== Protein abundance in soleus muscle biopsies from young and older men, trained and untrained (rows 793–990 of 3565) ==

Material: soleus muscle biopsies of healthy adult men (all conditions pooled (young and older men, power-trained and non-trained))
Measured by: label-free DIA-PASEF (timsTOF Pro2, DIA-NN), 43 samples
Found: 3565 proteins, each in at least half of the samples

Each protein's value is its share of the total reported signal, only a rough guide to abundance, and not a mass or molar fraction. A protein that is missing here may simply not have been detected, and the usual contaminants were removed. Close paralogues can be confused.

FARSB, Phenylalanine--tRNA ligase beta subunit  140 ppm
NID1, Nidogen-1  140 ppm
RAB5B, Ras-related protein Rab-5B  140 ppm
CRKL, Crk-like protein  140 ppm
OCIAD1, OCIA domain-containing protein 1  140 ppm
DDOST, Dolichyl-diphosphooligosaccharide--protein glycosyltransferase 48 kDa subunit  140 ppm
UFD1, Ubiquitin recognition factor in ER-associated degradation protein 1  140 ppm
ARMT1, Damage-control phosphatase ARMT1  140 ppm
TMED10, Transmembrane emp24 domain-containing protein 10  140 ppm
PSMD3, 26S proteasome non-ATPase regulatory subunit 3  140 ppm
DSTN, Destrin  140 ppm
NDUFV3, NADH dehydrogenase [ubiquinone] flavoprotein 3, mitochondrial  140 ppm
MAP2K3, Dual specificity mitogen-activated protein kinase kinase 3  140 ppm
RPL9, Large ribosomal subunit protein uL6  140 ppm
RAD23B, UV excision repair protein RAD23 homolog B  140 ppm
PCBD1, Pterin-4-alpha-carbinolamine dehydratase  140 ppm
LAP3, Cytosol aminopeptidase  140 ppm
LDHD, Probable D-lactate dehydrogenase, mitochondrial  140 ppm
HDGF, Hepatoma-derived growth factor  140 ppm
PCCB, Propionyl-CoA carboxylase beta chain, mitochondrial  140 ppm
RAB21, Ras-related protein Rab-21  140 ppm
KARS1, Lysine--tRNA ligase  140 ppm
EMD, Emerin  130 ppm
PSMA2, Proteasome subunit alpha type-2  130 ppm
EIF5, Eukaryotic translation initiation factor 5  130 ppm
HNRNPM, Heterogeneous nuclear ribonucleoprotein M  130 ppm
DNAJA3, DnaJ homolog subfamily A member 3, mitochondrial  130 ppm
UBE2V2, Ubiquitin-conjugating enzyme E2 variant 2  130 ppm
COL3A1, Collagen alpha-1(III) chain  130 ppm
CIRBP, Cold-inducible RNA-binding protein  130 ppm
CCT6A, T-complex protein 1 subunit zeta  130 ppm
JPH2, Junctophilin-2  130 ppm
APOOL, MICOS complex subunit MIC27  130 ppm
SDR39U1, Epimerase family protein SDR39U1  130 ppm
LONP1, Lon protease homolog, mitochondrial  130 ppm
LMOD2, Leiomodin-2  130 ppm
CCT3, T-complex protein 1 subunit gamma  130 ppm
MICU2, Calcium uptake protein 2, mitochondrial  130 ppm
BCL2L13, Bcl-2-like protein 13  130 ppm
IGHM, Immunoglobulin heavy constant mu  130 ppm
EIF3A, Eukaryotic translation initiation factor 3 subunit A  130 ppm
XRCC5, X-ray repair cross-complementing protein 5  130 ppm
PLAA, Phospholipase A-2-activating protein  130 ppm
RPL8, Large ribosomal subunit protein uL2  130 ppm
NUDC, Nuclear migration protein nudC  130 ppm
VCPIP1, Deubiquitinating protein VCPIP1  130 ppm
PDK2, [Pyruvate dehydrogenase (acetyl-transferring)] kinase isozyme 2, mitochondrial  130 ppm
PRKRA, Interferon-inducible double-stranded RNA-dependent protein kinase activator A  130 ppm
RNPEP, Aminopeptidase B  130 ppm
TXNL1, Thioredoxin-like protein 1  130 ppm
PSMF1, Proteasome inhibitor PI31 subunit  130 ppm
TIMM44, Mitochondrial import inner membrane translocase subunit TIM44  130 ppm
RPL18, Large ribosomal subunit protein eL18  130 ppm
MRPS15, Small ribosomal subunit protein uS15m  130 ppm
EPRS1, Bifunctional glutamate/proline--tRNA ligase  130 ppm
GRPEL1, GrpE protein homolog 1, mitochondrial  130 ppm
CLU, Clusterin  130 ppm
PPP1R7, Protein phosphatase 1 regulatory subunit 7  130 ppm
MYLK, Myosin light chain kinase, smooth muscle  130 ppm
COPS4, COP9 signalosome complex subunit 4  130 ppm
TSPO, Translocator protein  130 ppm
GPX1, Glutathione peroxidase 1  130 ppm
RPL21, Large ribosomal subunit protein eL21  130 ppm
SSPN, Sarcospan  130 ppm
HNRNPA3, Heterogeneous nuclear ribonucleoprotein A3  130 ppm
EIF3E, Eukaryotic translation initiation factor 3 subunit E  130 ppm
COPS2, COP9 signalosome complex subunit 2  130 ppm
SPTAN1, Spectrin alpha chain, non-erythrocytic 1  130 ppm
ACOT1, Acyl-coenzyme A thioesterase 1  130 ppm
CSRP1, Cysteine and glycine-rich protein 1  130 ppm
ATP5IF1, ATPase inhibitor, mitochondrial  130 ppm
PCBD2, Pterin-4-alpha-carbinolamine dehydratase 2  130 ppm
MT-CO3, Cytochrome c oxidase subunit 3  130 ppm
MTCH2, Mitochondrial carrier homolog 2  130 ppm
ARPC2, Actin-related protein 2/3 complex subunit 2  120 ppm
NAXE, NAD(P)H-hydrate epimerase  120 ppm
ITIH2, Inter-alpha-trypsin inhibitor heavy chain H2  120 ppm
CLTC, Clathrin heavy chain 1  120 ppm
TXNRD1, Thioredoxin reductase 1, cytoplasmic  120 ppm
S100A10, Protein S100-A10  120 ppm
ENO2, Gamma-enolase  120 ppm
GPS1, COP9 signalosome complex subunit 1  120 ppm
AGPS, Alkyldihydroxyacetonephosphate synthase, peroxisomal  120 ppm
FAM240C, Protein FAM240C  120 ppm
APOC1, Apolipoprotein C-I  120 ppm
CHMP4B, Charged multivesicular body protein 4b  120 ppm
SUOX, Sulfite oxidase, mitochondrial  120 ppm
XIRP2, Xin actin-binding repeat-containing protein 2  120 ppm
HMGB2, High mobility group protein B2  120 ppm
FXR1, RNA-binding protein FXR1  120 ppm
KRT19, Keratin, type I cytoskeletal 19  120 ppm
TIMM50, Mitochondrial import inner membrane translocase subunit TIM50  120 ppm
SDHD, Succinate dehydrogenase [ubiquinone] cytochrome b small subunit, mitochondrial  120 ppm
DAG1, Dystroglycan 1  120 ppm
UQCRFS1, Cytochrome b-c1 complex subunit Rieske, mitochondrial  120 ppm
PPL, Periplakin  120 ppm
CCT4, T-complex protein 1 subunit delta  120 ppm
EIF6, Eukaryotic translation initiation factor 6  120 ppm
HNRNPC, Heterogeneous nuclear ribonucleoproteins C1/C2  120 ppm
TIMM21, Mitochondrial import inner membrane translocase subunit Tim21  120 ppm
NPEPL1, Probable aminopeptidase NPEPL1  120 ppm
CLIP1, CAP-Gly domain-containing linker protein 1  120 ppm
EIF2S1, Eukaryotic translation initiation factor 2 subunit 1  120 ppm
ACSS1, Acetyl-coenzyme A synthetase 2-like, mitochondrial  120 ppm
GLUD1, Glutamate dehydrogenase 1, mitochondrial  120 ppm
SLK, STE20-like serine/threonine-protein kinase  120 ppm
NDUFB8, NADH dehydrogenase [ubiquinone] 1 beta subcomplex subunit 8, mitochondrial  120 ppm
RPL28, Large ribosomal subunit protein eL28  120 ppm
NTMT1, N-terminal Xaa-Pro-Lys N-methyltransferase 1  120 ppm
TATDN1, Deoxyribonuclease TATDN1  120 ppm
CSTB, Cystatin-B  120 ppm
DNPH1, 5-hydroxymethyl-dUMP N-hydrolase  120 ppm
FARSA, Phenylalanine--tRNA ligase alpha subunit  120 ppm
RPL26, Large ribosomal subunit protein uL24  120 ppm
DYNC1I2, Cytoplasmic dynein 1 intermediate chain 2  120 ppm
PRKAG1, 5'-AMP-activated protein kinase subunit gamma-1  120 ppm
CUTC, Copper homeostasis protein cutC homolog  120 ppm
CDC42, Cell division control protein 42 homolog  120 ppm
MTERF4, Transcription termination factor 4, mitochondrial  120 ppm
NAGK, N-acetyl-D-glucosamine kinase  120 ppm
CAMK2B, Calcium/calmodulin-dependent protein kinase type II subunit beta  120 ppm
VWA8, von Willebrand factor A domain-containing protein 8  120 ppm
CCT7, T-complex protein 1 subunit eta  120 ppm
GSTZ1, Maleylacetoacetate isomerase  120 ppm
ASPA, Aspartoacylase  120 ppm
ENDOD1, Endonuclease domain-containing 1 protein  120 ppm
UBAC1, Ubiquitin-associated domain-containing protein 1  120 ppm
ME2, NAD-dependent malic enzyme, mitochondrial  120 ppm
GCDH, Glutaryl-CoA dehydrogenase, mitochondrial  120 ppm
LETM1, Mitochondrial proton/calcium exchanger protein  120 ppm
SPTBN1, Spectrin beta chain, non-erythrocytic 1  120 ppm
DNAJA4, DnaJ homolog subfamily A member 4  120 ppm
ANK1, Ankyrin-1  120 ppm
BCKDHA, 2-oxoisovalerate dehydrogenase subunit alpha, mitochondrial  120 ppm
DHRS7C, Dehydrogenase/reductase SDR family member 7C  120 ppm
EEPD1, Endonuclease/exonuclease/phosphatase family domain-containing protein 1  120 ppm
OTUB1, Ubiquitin thioesterase OTUB1  120 ppm
LRRC39, Leucine-rich repeat-containing protein 39  120 ppm
ACSF2, Medium-chain acyl-CoA ligase ACSF2, mitochondrial  120 ppm
FAHD1, Oxaloacetate tautomerase FAHD1, mitochondrial  120 ppm
BCAM, Basal cell adhesion molecule  120 ppm
PPA1, Inorganic pyrophosphatase  120 ppm
TGM2, Protein-glutamine gamma-glutamyltransferase 2  120 ppm
BLVRA, Biliverdin reductase A  120 ppm
SRP14, Signal recognition particle 14 kDa protein  120 ppm
PCBP2, Poly(rC)-binding protein 2  120 ppm
PSMB3, Proteasome subunit beta type-3  110 ppm
FKBP2, Peptidyl-prolyl cis-trans isomerase FKBP2  110 ppm
MAVS, Mitochondrial antiviral-signaling protein  110 ppm
ARHGDIB, Rho GDP-dissociation inhibitor 2  110 ppm
NID2, Nidogen-2  110 ppm
GHITM, Growth hormone-inducible transmembrane protein  110 ppm
HRG, Histidine-rich glycoprotein  110 ppm
APOA4, Apolipoprotein A-IV  110 ppm
PLCD4, 1-phosphatidylinositol 4,5-bisphosphate phosphodiesterase delta-4  110 ppm
ARPC4, Actin-related protein 2/3 complex subunit 4  110 ppm
RPL15, Large ribosomal subunit protein eL15  110 ppm
S100A1, Protein S100-A1  110 ppm
NHLRC2, NHL repeat-containing protein 2  110 ppm
SERBP1, SERPINE1 mRNA-binding protein 1  110 ppm
PSMD1, 26S proteasome non-ATPase regulatory subunit 1  110 ppm
LCMT1, Leucine carboxyl methyltransferase 1  110 ppm
SEC22B, Vesicle-trafficking protein SEC22b  110 ppm
AKR1A1, Aldo-keto reductase family 1 member A1  110 ppm
NAMPT, Nicotinamide phosphoribosyltransferase  110 ppm
UTRN, Utrophin  110 ppm
RPL22, Large ribosomal subunit protein eL22  110 ppm
ACTR1A, Alpha-centractin  110 ppm
TNS1, Tensin-1  110 ppm
TRIP10, Cdc42-interacting protein 4  110 ppm
TMEM43, Transmembrane protein 43  110 ppm
SLC16A1, Monocarboxylate transporter 1  110 ppm
NIF3L1, NIF3-like protein 1  110 ppm
RPS15, Small ribosomal subunit protein uS19  110 ppm
MRPS7, Small ribosomal subunit protein uS7m  110 ppm
ERGIC1, Endoplasmic reticulum-Golgi intermediate compartment protein 1  110 ppm
ASAH1, Acid ceramidase  110 ppm
RPL14, Large ribosomal subunit protein eL14  110 ppm
DDAH1, N(G),N(G)-dimethylarginine dimethylaminohydrolase 1  110 ppm
EDF1, Endothelial differentiation-related factor 1  110 ppm
PALLD, Palladin  110 ppm
PPIB, Peptidyl-prolyl cis-trans isomerase B  110 ppm
PSME2, Proteasome activator complex subunit 2  110 ppm
PPP1R3A, Protein phosphatase 1 regulatory subunit 3A  110 ppm
ANXA4, Annexin A4  110 ppm
SGCB, Beta-sarcoglycan  110 ppm
SCP2, Sterol carrier protein 2  110 ppm
PSMD8, 26S proteasome non-ATPase regulatory subunit 8  110 ppm
TRIM54, Tripartite motif-containing protein 54  110 ppm
SYNCRIP, Heterogeneous nuclear ribonucleoprotein Q  110 ppm
MRPS26, Small ribosomal subunit protein mS26  110 ppm
PLGRKT, Plasminogen receptor (KT)  110 ppm
RSU1, Ras suppressor protein 1  110 ppm
TWF2, Twinfilin-2  110 ppm
NIPSNAP3A, Protein NipSnap homolog 3A  110 ppm
EIF3G, Eukaryotic translation initiation factor 3 subunit G  110 ppm
IPO5, Importin-5  110 ppm
MT-ND1, NADH-ubiquinone oxidoreductase chain 1  110 ppm